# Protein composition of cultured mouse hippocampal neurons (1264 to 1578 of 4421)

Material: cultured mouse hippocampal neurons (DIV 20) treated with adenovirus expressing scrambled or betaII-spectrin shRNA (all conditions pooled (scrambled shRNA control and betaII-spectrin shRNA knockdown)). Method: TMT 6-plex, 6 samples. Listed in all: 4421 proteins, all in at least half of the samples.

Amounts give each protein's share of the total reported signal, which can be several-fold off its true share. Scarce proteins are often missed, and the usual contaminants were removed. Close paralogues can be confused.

| Gene | Name | Amount (ppm) |
| --- | --- | --- |
| Gm2a | Ganglioside GM2 activator | 75 |
| Rab21 | Ras-related protein Rab-21 | 75 |
| Pc | Pyruvate carboxylase, mitochondrial | 75 |
| Myh9 | Myosin-9 | 75 |
| Grm5 | Metabotropic glutamate receptor 5 | 75 |
| Nrp2 | Neuropilin-2 | 75 |
| Oat | Ornithine aminotransferase, mitochondrial | 75 |
| Ipo7 | Importin-7 | 75 |
| Etfdh | Electron transfer flavoprotein-ubiquinone oxidoreductase, mitochondrial | 75 |
| Srrt | Serrate RNA effector molecule homolog | 75 |
| Fam162a | Protein FAM162A | 75 |
| Map1s | Microtubule-associated protein 1S | 75 |
| Akt1 | RAC-alpha serine/threonine-protein kinase | 74 |
| Rab11fip5 | Rab11 family-interacting protein 5 | 74 |
| Tsg101 | Tumor susceptibility gene 101 protein | 74 |
| Igsf3 | Immunoglobulin superfamily member 3 | 74 |
| Ndufa13 | NADH dehydrogenase [ubiquinone] 1 alpha subcomplex subunit 13 | 74 |
| Aldh1l2 | Mitochondrial 10-formyltetrahydrofolate dehydrogenase | 74 |
| Htatsf1 | 17S U2 SnRNP complex component HTATSF1 | 74 |
| Sugt1 | Protein SGT1 homolog | 74 |
| Ddx46 | Probable ATP-dependent RNA helicase DDX46 | 74 |
| Fxr2 | RNA-binding protein FXR2 | 74 |
| Rpl19 | Large ribosomal subunit protein eL19 | 74 |
| Psme1 | Proteasome activator complex subunit 1 | 74 |
| Sh3gl1 | Endophilin-A2 | 73 |
| Acbd3 | Golgi resident protein GCP60 | 73 |
| Bcat1 | Branched-chain-amino-acid aminotransferase, cytosolic | 73 |
| Ybx1 | Y-box-binding protein 1 | 73 |
| Psmb4 | Proteasome subunit beta type-4 | 73 |
| Mpc1 | Mitochondrial pyruvate carrier 1 | 73 |
| Vps53 | Vacuolar protein sorting-associated protein 53 homolog | 73 |
| Mark4 | MAP/microtubule affinity-regulating kinase 4 | 73 |
| Gns | N-acetylglucosamine-6-sulfatase | 73 |
| Itgb1 | Integrin beta-1 | 73 |
| Tspan3 | Tetraspanin-3 | 73 |
| Tmx4 | Thioredoxin-related transmembrane protein 4 | 73 |
| Csnk2a2 | Casein kinase II subunit alpha' | 72 |
| Kctd16 | BTB/POZ domain-containing protein KCTD16 | 72 |
| Lrrc4b | Leucine-rich repeat-containing protein 4B | 72 |
| Atp1b3 | Sodium/potassium-transporting ATPase subunit beta-3 | 72 |
| Clcn6 | H(+)/Cl(-) exchange transporter 6 | 72 |
| Exoc5 | Exocyst complex component 5 | 72 |
| Cyria | CYFIP-related Rac1 interactor A | 72 |
| Lgmn | Legumain | 72 |
| Arcn1 | Coatomer subunit delta | 72 |
| Slc16a1 | Monocarboxylate transporter 1 | 72 |
| Tnpo1 | Transportin-1 | 72 |
| Fam210a | Protein FAM210A | 72 |
| Spcs2 | Signal peptidase complex subunit 2 | 72 |
| Eif3h | Eukaryotic translation initiation factor 3 subunit H | 72 |
| Mia3 | Transport and Golgi organization protein 1 homolog | 71 |
| Dnajc8 | DnaJ homolog subfamily C member 8 | 71 |
| Cbarp | Voltage-dependent calcium channel beta subunit-associated regulatory protein | 71 |
| Ptprn2 | Receptor-type tyrosine-protein phosphatase N2 | 71 |
| Ccdc47 | PAT complex subunit CCDC47 | 71 |
| Bpnt1 | 3'(2'),5'-bisphosphate nucleotidase 1 | 71 |
| Atp5me | ATP synthase F(0) complex subunit e, mitochondrial | 71 |
| Dnajb11 | DnaJ homolog subfamily B member 11 | 71 |
| Vti1b | Vesicle transport through interaction with t-SNAREs homolog 1B | 71 |
| Capn2 | Calpain-2 catalytic subunit | 71 |
| Tecr | Very-long-chain enoyl-CoA reductase | 71 |
| Pdk1 | [Pyruvate dehydrogenase (acetyl-transferring)] kinase isozyme 1, mitochondrial | 71 |
| Vps26a | Vacuolar protein sorting-associated protein 26A | 70 |
| Tanc2 | Protein TANC2 | 70 |
| Mpc2 | Mitochondrial pyruvate carrier 2 | 70 |
| Eif4h | Eukaryotic translation initiation factor 4H | 70 |
| Mat2a | S-adenosylmethionine synthase isoform type-2 | 70 |
| Pycr2 | Pyrroline-5-carboxylate reductase 2 | 70 |
| Osbpl2 | Oxysterol-binding protein-related protein 2 | 70 |
| Gmps | GMP synthase [glutamine-hydrolyzing] | 70 |
| Tbcb | Tubulin-folding cofactor B | 70 |
| Ampd2 | AMP deaminase 2 | 69 |
| Timm50 | Mitochondrial import inner membrane translocase subunit TIM50 | 69 |
| G6pdx | Glucose-6-phosphate 1-dehydrogenase X | 69 |
| Elob | Elongin-B | 69 |
| Sfxn1 | Sideroflexin-1 | 69 |
| Atxn2l | Ataxin-2-like protein | 69 |
| Ddah2 | Putative hydrolase DDAH2 | 69 |
| Fubp1 | Far upstream element-binding protein 1 | 69 |
| Coq9 | Ubiquinone biosynthesis protein COQ9, mitochondrial | 69 |
| Cnr1 | Cannabinoid receptor 1 | 69 |
| Csnk1e | Casein kinase I isoform epsilon | 69 |
| Cacybp | Calcyclin-binding protein | 69 |
| Get3 | ATPase GET3 | 69 |
| Cpne2 | Copine-2 | 68 |
| Plbd2 | Putative phospholipase B-like 2 | 68 |
| Nln | Neurolysin, mitochondrial | 68 |
| Rab5a | Ras-related protein Rab-5A | 68 |
| Gdpd1 | Lysophospholipase D GDPD1 | 68 |
| Fsd1 | Fibronectin type III and SPRY domain-containing protein 1 | 68 |
| Ago2 | Protein argonaute-2 | 68 |
| Rdh14 | Retinol dehydrogenase 14 | 68 |
| Pgd | 6-phosphogluconate dehydrogenase, decarboxylating | 68 |
| Anxa5 | Annexin A5 | 68 |
| Adam23 | Disintegrin and metalloproteinase domain-containing protein 23 | 68 |
| Acaa1a | 3-ketoacyl-CoA thiolase A, peroxisomal | 68 |
| Gna11 | Guanine nucleotide-binding protein subunit alpha-11 | 67 |
| Sphkap | A-kinase anchor protein SPHKAP | 67 |
| Mrpl37 | Large ribosomal subunit protein mL37 | 67 |
| Ccdc127 | Coiled-coil domain-containing protein 127 | 67 |
| Rab35 | Ras-related protein Rab-35 | 67 |
| Nf1 | Neurofibromin | 67 |
| Rab23 | Ras-related protein Rab-23 | 67 |
| Arfgef1 | Brefeldin A-inhibited guanine nucleotide-exchange protein 1 | 67 |
| Pfdn1 | Prefoldin subunit 1 | 67 |
| Rpl23 | Large ribosomal subunit protein uL14 | 67 |
| Lancl2 | LanC-like protein 2 | 67 |
| Vps16 | Vacuolar protein sorting-associated protein 16 homolog | 67 |
| Sec23a | Protein transport protein Sec23A | 66 |
| Eif5 | Eukaryotic translation initiation factor 5 | 66 |
| Creld1 | Protein disulfide isomerase Creld1 | 66 |
| Grm7 | Metabotropic glutamate receptor 7 | 66 |
| Dnajc3 | DnaJ homolog subfamily C member 3 | 66 |
| Tomm20 | Mitochondrial import receptor subunit TOM20 homolog | 66 |
| Eml4 | Echinoderm microtubule-associated protein-like 4 | 66 |
| Nectin1 | Nectin-1 | 66 |
| Acsl1 | Long-chain-fatty-acid--CoA ligase 1 | 66 |
| Arl6ip5 | PRA1 family protein 3 | 66 |
| Tbca | Tubulin-specific chaperone A | 66 |
| Pitpnm1 | Membrane-associated phosphatidylinositol transfer protein 1 | 66 |
| Daam1 | Disheveled-associated activator of morphogenesis 1 | 66 |
| Prpsap2 | Phosphoribosyl pyrophosphate synthase-associated protein 2 | 66 |
| Vps45 | Vacuolar protein sorting-associated protein 45 | 66 |
| Atp9a | Probable phospholipid-transporting ATPase IIA | 66 |
| Ric8a | Chaperone Ric-8A | 66 |
| Scarb2 | Lysosome membrane protein 2 | 65 |
| Evl | Ena/VASP-like protein | 65 |
| Chordc1 | Cysteine and histidine-rich domain-containing protein 1 | 65 |
| Agfg1 | Arf-GAP domain and FG repeat-containing protein 1 | 65 |
| Sbds | Ribosome maturation protein SBDS | 65 |
| Mark2 | Serine/threonine-protein kinase MARK2 | 65 |
| Rbbp4 | Histone-binding protein RBBP4 | 65 |
| Nnt | NAD(P) transhydrogenase, mitochondrial | 65 |
| Apmap | Adipocyte plasma membrane-associated protein | 65 |
| Hsdl1 | Inactive hydroxysteroid dehydrogenase-like protein 1 | 65 |
| Hapln1 | Hyaluronan and proteoglycan link protein 1 | 65 |
| Inpp4a | Inositol polyphosphate-4-phosphatase type I A | 65 |
| Rhot1 | Mitochondrial Rho GTPase 1 | 65 |
| Pgrmc2 | Membrane-associated progesterone receptor component 2 | 65 |
| Elmod1 | ELMO domain-containing protein 1 | 65 |
| Agap3 | Arf-GAP with GTPase, ANK repeat and PH domain-containing protein 3 | 64 |
| Spr | Sepiapterin reductase | 64 |
| Slc27a4 | Long-chain fatty acid transport protein 4 | 64 |
| Rab8a | Ras-related protein Rab-8A | 64 |
| Armc6 | Armadillo repeat-containing protein 6 | 64 |
| Camk2d | Calcium/calmodulin-dependent protein kinase type II subunit delta | 64 |
| Mical3 | [F-actin]-monooxygenase MICAL3 | 64 |
| Ist1 | IST1 homolog | 64 |
| Sub1 | Activated RNA polymerase II transcriptional coactivator p15 | 64 |
| Stmn3 | Stathmin-3 | 63 |
| Psmd12 | 26S proteasome non-ATPase regulatory subunit 12 | 63 |
| Gucy1b1 | Guanylate cyclase soluble subunit beta-1 | 63 |
| Nrdc | Nardilysin | 63 |
| Msn | Moesin | 63 |
| Brk1 | Protein BRICK1 | 63 |
| Srp72 | Signal recognition particle subunit SRP72 | 63 |
| Wnk2 | Serine/threonine-protein kinase WNK2 | 63 |
| Rps21 | Small ribosomal subunit protein eS21 | 62 |
| Arsb | Arylsulfatase B | 62 |
| Acaca | Acetyl-CoA carboxylase 1 | 62 |
| Rpn2 | Dolichyl-diphosphooligosaccharide--protein glycosyltransferase subunit 2 | 62 |
| Os9 | Protein OS-9 | 62 |
| Ahcyl1 | S-adenosylhomocysteine hydrolase-like protein 1 | 62 |
| Lamp2 | Lysosome-associated membrane glycoprotein 2 | 62 |
| Nudt3 | Diphosphoinositol polyphosphate phosphohydrolase 1 | 62 |
| Pak1 | Serine/threonine-protein kinase PAK 1 | 62 |
| Hnrnpdl | Heterogeneous nuclear ribonucleoprotein D-like | 62 |
| Rhof | Rho-related GTP-binding protein RhoF | 62 |
| Dnpep | Aspartyl aminopeptidase | 62 |
| Trnt1 | CCA tRNA nucleotidyltransferase 1, mitochondrial | 62 |
| Cfdp1 | Craniofacial development protein 1 | 62 |
| Usp7 | Ubiquitin carboxyl-terminal hydrolase 7 | 62 |
| Dst | Dystonin | 62 |
| Smarcc2 | SWI/SNF complex subunit SMARCC2 | 62 |
| Mrpl39 | Large ribosomal subunit protein mL39 | 62 |
| Ndufaf2 | NADH dehydrogenase [ubiquinone] 1 alpha subcomplex assembly factor 2 | 62 |
| Ndufa12 | NADH dehydrogenase [ubiquinone] 1 alpha subcomplex subunit 12 | 62 |
| Slc1a3 | Excitatory amino acid transporter 1 | 62 |
| Ddx17 | Probable ATP-dependent RNA helicase DDX17 | 61 |
| Slc6a17 | Sodium-dependent neutral amino acid transporter SLC6A17 | 61 |
| Ttc9 | Tetratricopeptide repeat protein 9A | 61 |
| Hnrnpul2 | Heterogeneous nuclear ribonucleoprotein U-like protein 2 | 61 |
| Taok1 | Serine/threonine-protein kinase TAO1 | 61 |
| Olfm1 | Noelin | 61 |
| Atp5mj | ATP synthase F(0) complex subunit j, mitochondrial | 60 |
| Cep290 | Centrosomal protein of 290 kDa | 60 |
| Vac14 | Protein VAC14 homolog | 60 |
| Ppif | Peptidyl-prolyl cis-trans isomerase F, mitochondrial | 60 |
| Hip1 | Huntingtin-interacting protein 1 | 60 |
| Dnajc13 | J domain-containing protein | 60 |
| Gabrb2 | Gamma-aminobutyric acid receptor subunit beta-2 | 60 |
| Ndufs5 | NADH dehydrogenase [ubiquinone] iron-sulfur protein 5 | 60 |
| Mapk8ip3 | C-Jun-amino-terminal kinase-interacting protein 3 | 60 |
| Apc | Adenomatous polyposis coli protein | 60 |
| Mrpl10 | Large ribosomal subunit protein uL10m | 60 |
| Exoc1 | Exocyst complex component 1 | 60 |
| Kgd4 | Alpha-ketoglutarate dehydrogenase component 4 | 60 |
| Pam | Peptidyl-glycine alpha-amidating monooxygenase | 60 |
| Mapre3 | Microtubule-associated protein RP/EB family member 3 | 60 |
| Micu1 | Calcium uptake protein 1, mitochondrial | 60 |
| Bpnt2 | Golgi-resident adenosine 3',5'-bisphosphate 3'-phosphatase | 59 |
| Cdipt | CDP-diacylglycerol--inositol 3-phosphatidyltransferase | 59 |
| Clint1 | Clathrin interactor 1 | 59 |
| Mapk10 | Mitogen-activated protein kinase 10 | 59 |
| Hnrnpll | Heterogeneous nuclear ribonucleoprotein L-like | 59 |
| Ide | Insulin-degrading enzyme | 59 |
| Jpt1 | Jupiter microtubule associated homolog 1 | 59 |
| Plcl2 | Inactive phospholipase C-like protein 2 | 59 |
| Sgsm1 | Small G protein signaling modulator 1 | 59 |
| Map7d1 | MAP7 domain-containing protein 1 | 59 |
| Ufm1 | Ubiquitin-fold modifier 1 | 59 |
| Hsd17b4 | Peroxisomal multifunctional enzyme type 2 | 59 |
| Sri | Sorcin | 59 |
| Prepl | Prolyl endopeptidase-like | 58 |
| Alad | Delta-aminolevulinic acid dehydratase | 58 |
| Eif4g3 | Eukaryotic translation initiation factor 4 gamma 3 | 58 |
| Bcl2l13 | Bcl-2-like protein 13 | 58 |
| Scn2b | Sodium channel regulatory subunit beta-2 | 58 |
| Pfkl | ATP-dependent 6-phosphofructokinase, liver type | 58 |
| Vcl | Vinculin | 58 |
| Ptpn5 | Tyrosine-protein phosphatase non-receptor type 5 | 58 |
| Sorbs2 | Sorbin and SH3 domain-containing protein 2 | 58 |
| Lss | Lanosterol synthase | 57 |
| Cpne4 | Copine-4 | 57 |
| Slc4a8 | Electroneutral sodium bicarbonate exchanger 1 | 57 |
| Vps33b | Vacuolar protein sorting-associated protein 33B | 57 |
| Nap1l1 | Nucleosome assembly protein 1-like 1 | 57 |
| Puf60 | Poly(U)-binding-splicing factor PUF60 | 57 |
| Kif3b | Kinesin-like protein KIF3B | 57 |
| Ablim1 | Actin-binding LIM protein 1 | 57 |
| Itpa | Inosine triphosphate pyrophosphatase | 57 |
| Cttnbp2 | Cortactin-binding protein 2 | 57 |
| Stt3a | Dolichyl-diphosphooligosaccharide--protein glycosyltransferase subunit STT3A | 57 |
| Nans | N-acetylneuraminate-9-phosphate synthase | 57 |
| Lgals1 | Galectin-1 | 57 |
| Atxn10 | Ataxin-10 | 57 |
| Gabrb3 | Gamma-aminobutyric acid receptor subunit beta-3 | 57 |
| Arl3 | ADP-ribosylation factor-like protein 3 | 57 |
| Ptges3 | Prostaglandin E synthase 3 | 56 |
| Tardbp | TAR DNA-binding protein 43 | 56 |
| Cox7c | Cytochrome c oxidase subunit 7C, mitochondrial | 56 |
| Ecpas | Proteasome adapter and scaffold protein ECM29 | 56 |
| Gmpr | GMP reductase 1 | 56 |
| Cetn2 | Centrin-2 | 56 |
| Stub1 | E3 ubiquitin-protein ligase CHIP | 56 |
| Gpsm1 | G-protein-signaling modulator 1 | 56 |
| Eml2 | Echinoderm microtubule-associated protein-like 2 | 56 |
| Npc2 | NPC intracellular cholesterol transporter 2 | 55 |
| Dnajb1 | DnaJ homolog subfamily B member 1 | 55 |
| Ptbp2 | Polypyrimidine tract-binding protein 2 | 55 |
| Csnk2b | Casein kinase II subunit beta | 55 |
| Kif3a | Kinesin-like protein KIF3A | 55 |
| Rab6b | Ras-related protein Rab-6B | 55 |
| Srp68 | Signal recognition particle subunit SRP68 | 55 |
| Cops7a | COP9 signalosome complex subunit 7a | 55 |
| Htt | Huntingtin | 54 |
| Exoc7 | Exocyst complex component 7 | 54 |
| Pdpr | Pyruvate dehydrogenase phosphatase regulatory subunit, mitochondrial | 54 |
| Ntrk2 | BDNF/NT-3 growth factors receptor | 54 |
| Ndufb9 | NADH dehydrogenase [ubiquinone] 1 beta subcomplex subunit 9 | 54 |
| Naxe | NAD(P)H-hydrate epimerase | 54 |
| Fis1 | Mitochondrial fission 1 protein | 54 |
| Pdpk1 | 3-phosphoinositide-dependent protein kinase 1 | 54 |
| Efnb1 | Ephrin-B1 | 54 |
| Pde1b | Dual specificity calcium/calmodulin-dependent 3',5'-cyclic nucleotide phosphodiesterase 1B | 54 |
| Rtcb | RNA-splicing ligase RtcB homolog | 54 |
| Hmox2 | Heme oxygenase 2 | 53 |
| Aplp2 | Amyloid beta precursor like protein 2 | 53 |
| Epm2aip1 | EPM2A-interacting protein 1 | 53 |
| Pacsin2 | Protein kinase C and casein kinase substrate in neurons protein 2 | 53 |
| Pgp | Glycerol-3-phosphate phosphatase | 53 |
| Mrps15 | Small ribosomal subunit protein uS15m | 53 |
| Snrnp70 | U1 small nuclear ribonucleoprotein 70 kDa | 53 |
| Mmab | Corrinoid adenosyltransferase MMAB | 53 |
| Plxnb2 | Plexin-B2 | 53 |
| Cops8 | COP9 signalosome complex subunit 8 | 52 |
| Enah | Protein enabled homolog | 52 |
| Vps18 | Vacuolar protein sorting-associated protein 18 homolog | 52 |
| Rabggta | Geranylgeranyl transferase type-2 subunit alpha | 52 |
| Usp15 | Ubiquitin carboxyl-terminal hydrolase 15 | 52 |
| Atp1a2 | Sodium/potassium-transporting ATPase subunit alpha-2 | 52 |
| Gpx4 | Phospholipid hydroperoxide glutathione peroxidase GPX4 | 52 |
| Nck1 | SH2/SH3 adapter protein Nck1 | 52 |
| Cope | Coatomer subunit epsilon | 52 |
| Tm7sf2 | Delta(14)-sterol reductase TM7SF2 | 52 |
| Kit | Mast/stem cell growth factor receptor Kit | 52 |
| Lamtor1 | Ragulator complex protein LAMTOR1 | 52 |
| Rogdi | Protein rogdi homolog | 52 |
| Vta1 | Vacuolar protein sorting-associated protein VTA1 homolog | 52 |
| Cacnb1 | Voltage-dependent L-type calcium channel subunit beta-1 | 52 |
| Hpcal4 | Hippocalcin-like protein 4 | 52 |
| Ufd1 | Ubiquitin recognition factor in ER-associated degradation protein 1 | 52 |
| Dnajc7 | DnaJ homolog subfamily C member 7 | 51 |
| Lrrc7 | Leucine-rich repeat-containing protein 7 | 51 |
| Pgls | 6-phosphogluconolactonase | 51 |
| Pef1 | Peflin | 51 |
| Arhgef11 | Rho guanine nucleotide exchange factor (GEF) 11 | 51 |
| Them4 | Acyl-coenzyme A thioesterase THEM4 | 51 |
| Cpd | Carboxypeptidase D | 51 |
| Tmem63b | Mechanosensitive cation channel TMEM63B | 51 |
| Grk2 | Beta-adrenergic receptor kinase 1 | 51 |
| Tmed2 | Transmembrane emp24 domain-containing protein 2 | 51 |
| Slc2a13 | Proton myo-inositol cotransporter | 51 |
| Pitpnm2 | Membrane-associated phosphatidylinositol transfer protein 2 | 51 |
| Vamp1 | Vesicle-associated membrane protein 1 | 51 |
| Faf2 | FAS-associated factor 2 | 51 |
| M6pr | Cation-dependent mannose-6-phosphate receptor | 51 |
| Psmd5 | 26S proteasome non-ATPase regulatory subunit 5 | 51 |
| Coq3 | Ubiquinone biosynthesis O-methyltransferase, mitochondrial | 51 |
| Tpr | Nucleoprotein TPR | 51 |
| Atic | Bifunctional purine biosynthesis protein ATIC | 51 |
| Aacs | Acetoacetyl-CoA synthetase | 51 |
| Dclk2 | Serine/threonine-protein kinase DCLK2 | 51 |
| Rnf20 | E3 ubiquitin-protein ligase BRE1A | 50 |
| Eif1ax | Eukaryotic translation initiation factor 1A, X-chromosomal | 50 |